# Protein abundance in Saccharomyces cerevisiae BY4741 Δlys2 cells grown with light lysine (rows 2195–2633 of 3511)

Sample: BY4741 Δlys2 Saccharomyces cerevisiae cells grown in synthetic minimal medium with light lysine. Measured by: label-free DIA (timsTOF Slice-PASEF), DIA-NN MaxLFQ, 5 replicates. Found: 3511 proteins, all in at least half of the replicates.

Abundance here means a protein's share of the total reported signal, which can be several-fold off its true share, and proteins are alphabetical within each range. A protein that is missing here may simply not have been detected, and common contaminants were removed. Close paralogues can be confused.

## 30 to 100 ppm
- AAD16
- AAT1
- ABD1
- ADD37
- ADH4
- ADP1
- ALG5
- APA2
- APL1
- APM1
- ARA2
- ARE2
- ATE1
- ATG20
- ATG21
- ATG22
- BET1
- BNA2
- BOL3
- BRE5
- BRR2
- BSP1
- BUD3
- BUR2
- CAF120
- CAF4
- CBP6
- CCC1
- CDC16
- CDC8
- CEM1
- CIA1
- CLA4
- COQ1
- COS8
- CPR2
- CWC27
- DAD3
- DBP10
- DBP8
- DCW1
- DET1
- DIM1
- DNF2
- DOS2
- DPB2
- DPB4
- DRS2
- DSS4
- DUS1
- EAF3
- ECM1
- ECM31
- ELP4
- EPS1
- ERJ5
- ERP3
- ERR3
- ESF2
- EXO84
- FAD1
- FIP1
- FMP27
- FMP40
- FMP46
- FMS1
- FOL3
- FPK1
- FUN30
- FYV8
- GAS3
- GCD10
- GCD14
- GCG1
- GDB1
- GEA1
- GIP3
- GIS2
- GLE1
- GNT1
- GPI11
- GRX4
- GTT3
- GYP7
- HAT1
- HDA2
- HEL2
- HEM14
- HEM25
- HPA3
- HRD3
- HSE1
- ICE2
- IES1
- INO80
- INP51
- INP54
- IRC25
- IRR1
- IST1
- JEM1
- JIP5
- KAP120
- KCS1
- KRR1
- LAA1
- LAS21
- LCL2
- LDB19
- LNP1
- MAD1
- MAK31
- MAM3
- MCM7
- MEF2
- MEP1
- MGR3
- MNT3
- MOB1
- MOT1
- MPM1
- MRD1
- MRP13
- MRPL10
- MRPL20
- MRPL35
- MRPL36
- MRPL49
- MRPS17
- MRPS28
- MRPS8
- MRX12
- MSB3
- MSY1
- MTF2
- MUK1
- NAS2
- NDC1
- NEO1
- NGG1
- NGL1
- NGR1
- NKP1
- NMD2
- NMD5
- NOP8
- NPC2
- NRK1
- NSA1
- NTA1
- NUP192
- OPI1
- OPI3
- OSH7
- PAN2
- PBR1
- PDE2
- PEP3
- PHO2
- PHO5
- PHO81
- PIB2
- PIC2
- PLP2
- PMT4
- POL12
- PPA2
- PPH22
- PRK1
- PSF1
- PTA1
- PTC1
- PXL1
- RAD50
- RAM2
- RCF1
- RCO1
- RFC4
- RGD2
- RIM15
- RIX1
- RNY1
- RPA43
- RPC34
- RPC82
- RQC1
- RRP46
- RRP6
- RRP8
- RRT2
- RSC2
- RSM25
- RSM26
- RSM28
- RSM7
- RTT103
- RUP1
- SAF1
- SAM50
- SAP185
- SCO2
- SCW11
- SDS23
- SEC10
- SEC6
- SEC8
- SEG1
- SEN1
- SGD1
- SGM1
- SGN1
- SHE2
- SHE3
- SHE4
- SHO1
- SIP5
- SIR4
- SKN7
- SKT5
- SLH1
- SMC1
- SMF2
- SNU66
- SPB4
- SPC34
- SPC98
- SPT7
- SPT8
- SRP102
- SSF1
- SSL2
- SSO1
- STT4
- SUC2
- SUM1
- SUR7
- SUS1
- SWI1
- SWI6
- SWR1
- SYO1
- TAE1
- TAH11
- TAH18
- TAP42
- TEX1
- TFC8
- TGL4
- THI6
- THI80
- TIM10
- TIP41
- TMA16
- TOA2
- TPO5
- TRL1
- TRM3
- TRS20
- TYW1
- UBC8
- UFD4
- UIP4
- UME6
- UNG1
- URB2
- UTP11
- UTP21
- UTP25
- UTP30
- VAC14
- VAM7
- VBA4
- VHS3
- VPS16
- VPS17
- VPS35
- VPS51
- VPS52
- VSB1
- VTC5
- YBL055C
- YCK3
- YCR016W
- YCR087C-A
- YDL144C
- YER034W
- YER134C
- YFH1
- YFH7
- YGK1
- YHR127W
- YIF1
- YJL133C-A
- YLR419W
- YMC1
- YML119W
- YMR130W
- YNL194C
- YNL320W
- YOL107W
- YPK9
- YPL229W
- YSC84
- YTA7
- YVC1

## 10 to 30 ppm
- ACF4
- AIM22
- APM3
- APM4
- APS1
- APS2
- ARG82
- ATG18
- ATG3
- ATM1
- BEM3
- BNI1
- BRE1
- BUD6
- CAB5
- COA1
- COQ3
- COQ4
- CUE4
- DBP1
- DBP6
- DUF1
- ECM25
- ECM4
- EGH1
- ERG24
- FHL1
- FMO1
- FMP42
- FYV10
- GAL83
- GCD7
- GIR2
- HDA1
- HOS3
- HSL7
- HUL5
- ICP55
- IES6
- IFH1
- IRA1
- JIP4
- KAP114
- KEL3
- KSP1
- KTD1
- KTR6
- LAG2
- LRP1
- LSM8
- LST8
- LTV1
- MDM10
- MHO1
- MIX23
- MRM1
- MRPL4
- MSC3
- MSE1
- MSH6
- MST1
- MTR10
- MYO1
- NAM2
- NMA2
- NOC3
- NOP16
- NPP1
- NUS1
- ODC1
- PCL6
- PEP8
- PEX1
- PIH1
- PMT7
- PNO1
- POL2
- POL3
- POP6
- PRP21
- PRP45
- PSK1
- RAM1
- RBA50
- RBS1
- RCL1
- RCM1
- RKM2
- RKR1
- RMD5
- ROD1
- ROK1
- RPC37
- RPL15B
- RQT4
- RRP45
- RSA3
- RSC4
- RSM24
- RTS2
- RTT10
- RXT2
- SAM3
- SAP190
- SEC15
- SET2
- SIC1
- SIR2
- SLM5
- SLS1
- SMM1
- SPT20
- STB3
- STE11
- STP22
- SUA5
- SUR2
- TDA2
- TFB6
- THO2
- THP2
- TMA46
- TNA1
- TRM10
- TRR2
- VPS33
- VPS41
- YAE1
- YAP1
- YER079W
- YGL041W-A
- YJL070C
- YSP3
- YUR1